SM 38:2;O2

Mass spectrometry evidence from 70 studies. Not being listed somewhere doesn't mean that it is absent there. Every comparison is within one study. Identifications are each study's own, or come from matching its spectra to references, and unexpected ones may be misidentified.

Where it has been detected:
blood plasma (Homo sapiens) — 7 studies
blood serum (Homo sapiens) — 7 studies
blood plasma (Mus musculus) — 5 studies
liver (Mus musculus) — 5 studies
left ventricle (Homo sapiens) — 2 studies
blood serum (Mus musculus) — 2 studies
heart (Mus musculus) — 2 studies
blood serum (Rattus norvegicus) — 2 studies
blood plasma (Rattus norvegicus) — 2 studies
blood plasma (Bos taurus) — 1 study
blood serum (Bos taurus) — 1 study
duodenum (Canis lupus familiaris) — 1 study
ileum (Canis lupus familiaris) — 1 study
17CM98 cells (Canis lupus familiaris) — 1 study
Abram cells (Canis lupus familiaris) — 1 study
Bliley cells (Canis lupus familiaris) — 1 study
CML10C2 cells (Canis lupus familiaris) — 1 study
CML6M cells (Canis lupus familiaris) — 1 study
CMT12 cells (Canis lupus familiaris) — 1 study
CMT27 cells (Canis lupus familiaris) — 1 study
CTAC cells (Canis lupus familiaris) — 1 study
Cindy-HSA cells (Canis lupus familiaris) — 1 study
D17 cells (Canis lupus familiaris) — 1 study
DH82 cells (Canis lupus familiaris) — 1 study
Den-HSA cells (Canis lupus familiaris) — 1 study
Gracie cells (Canis lupus familiaris) — 1 study
HMPOS cells (Canis lupus familiaris) — 1 study
Jones cells (Canis lupus familiaris) — 1 study
McKinley cells (Canis lupus familiaris) — 1 study
OS24 cells (Canis lupus familiaris) — 1 study
OSA8 cells (Canis lupus familiaris) — 1 study
PARKS cells (Canis lupus familiaris) — 1 study
SB cells (Canis lupus familiaris) — 1 study
STSA-1 cells (Canis lupus familiaris) — 1 study
Tyler1 cells (Canis lupus familiaris) — 1 study
Yamane cells (Canis lupus familiaris) — 1 study
MDA-MB-468 cells (Homo sapiens) — 1 study
urine (Homo sapiens) — 1 study
K562 cells (Homo sapiens) — 1 study
tongue (Homo sapiens) — 1 study
Th17 cells (Homo sapiens) — 1 study
breast milk (Homo sapiens) — 1 study
subcutaneous adipose tissue (Homo sapiens) — 1 study
visceral adipose tissue (Homo sapiens) — 1 study
liver (Homo sapiens) — 1 study
22Rv1 cells (Homo sapiens) — 1 study
induced pluripotent stem cells (Homo sapiens) — 1 study
pluripotent stem cells (Homo sapiens) — 1 study
definitive endoderm (Homo sapiens) — 1 study
anterior foregut endoderm (Homo sapiens) — 1 study
lung progenitor cells (Homo sapiens) — 1 study
superior frontal grey matter (Homo sapiens) — 1 study
superior frontal white matter (Homo sapiens) — 1 study
superior parietal grey matter (Homo sapiens) — 1 study
superior parietal white matter (Homo sapiens) — 1 study
HCT116 spheroids (Homo sapiens) — 1 study
aortic valve (Homo sapiens) — 1 study
U2OS cells (Homo sapiens) — 1 study
MIA PaCa-2 cells (Homo sapiens) — 1 study
frontal cortex (Homo sapiens) — 1 study
blood (Homo sapiens) — 1 study
white adipose tissue (Homo sapiens) — 1 study
leaf (Lactuca sativa) — 1 study
juvenile whole animal (Metacarcinus magister) — 1 study
whole animal (Metacarcinus magister) — 1 study
kidney (Mus musculus) — 1 study
small intestine (Mus musculus) — 1 study
white adipose tissue (Mus musculus) — 1 study
gastric antrum (Mus musculus) — 1 study
gastric corpus (Mus musculus) — 1 study
retina (Mus musculus) — 1 study
lung airways (Mus musculus) — 1 study
blood serum (Mus musculus with Toxoplasma gondii) — 1 study
adipose tissue (Mus musculus) — 1 study
lung (Mus musculus) — 1 study
CD8+ T cells (Mus musculus) — 1 study
mPDAC1 cells (Mus musculus) — 1 study
pancreatic cancer cells (Mus musculus) — 1 study
cerebral cortex (Mus musculus) — 1 study
bone marrow-derived macrophages (Mus musculus) — 1 study
brain (Mus musculus) — 1 study
cultured cells (Mycoplasma mycoides) — 1 study
blood serum (Oncorhynchus mykiss) — 1 study
hippocampus (Rattus norvegicus) — 1 study
gastrocnemius muscle (Rattus norvegicus) — 1 study
heart (Rattus norvegicus) — 1 study
kidney (Rattus norvegicus) — 1 study
lung (Rattus norvegicus) — 1 study
liver (Rattus norvegicus) — 1 study
cultured cells (Trypanosoma brucei brucei) — 1 study

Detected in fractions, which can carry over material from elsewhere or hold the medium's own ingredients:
blood plasma, HDL (Homo sapiens) — 1 study
frontal cortex, extracellular vesicles (Homo sapiens) — 1 study
gastric antrum, isolated glands (Mus musculus) — 1 study
gastric corpus, isolated glands (Mus musculus) — 1 study
endothelial cells, extracellular vesicles (Mus musculus) — 1 study

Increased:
fibrotic vs mildly diseased section, in tricuspid aortic valve tissue from female patients with fibro-calcific aortic valve disease: 2.5x (n=6)
calcific vs mildly diseased section, in tricuspid aortic valve tissue from female patients with fibro-calcific aortic valve disease: 2.7x (n=6)
calcific vs mildly diseased section, in tricuspid aortic valve tissue from male patients with fibro-calcific aortic valve disease: 1.6x (n=8)
calcific vs mildly diseased section, in bicuspid aortic valve tissue from male patients with fibro-calcific aortic valve disease: 2.1x (n=4)
trans-unsaturated vs cis-unsaturated high-fat diet, no myriocin, in plasma of Ldlr-/- mice fed a 60% high-fat diet for 16 weeks: 2.3x (n=5)
trans fat high-fat diet vs cis fat high-fat diet, in blood plasma of Ldlr-/- mice fed a high-fat diet: 2.1x (n=10)
phosphoethanolamine (1 day) vs control medium, in activated OT-I CD8+ T cells from mice expanded in culture: 1.9x (n=5)
phosphoethanolamine (3 days) vs control medium, in activated OT-I CD8+ T cells from mice expanded in culture: 1.9x (n=5)
phosphoethanolamine (5 days) vs control medium, in activated OT-I CD8+ T cells from mice expanded in culture: 2.4x (n=5)
MMV689028 (0.5 µM, 5 h) vs DMSO, in cultured bloodstream-form Trypanosoma brucei brucei strain 427 cells: 2.9x (n=4)
MMV689029 (0.5 µM, 5 h) vs DMSO, in cultured bloodstream-form Trypanosoma brucei brucei strain 427 cells: 2.2x (n=4)
1000 nM methotrexate (24 h) vs vehicle, in human K562 cells: quantified only in methotrexate (n=10)
trans vs cis unsaturated high-fat diet, in liver of Ldlr-/- mice fed a high-fat diet: 2.8x (n=9)

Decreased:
db/db diabetic vs db/m control, both at night (ZT17), in EDTA blood plasma of 10-month-old male db/db mice vs EDTA blood plasma of 10-month-old male db/m mice: 1.9x (n=3)
PFOA vs vehicle, in liver of female humanized PPARa mice: 2.8x (n=6)
PFOA vs vehicle, in liver of male humanized PPARa mice: 3.2x (n=5)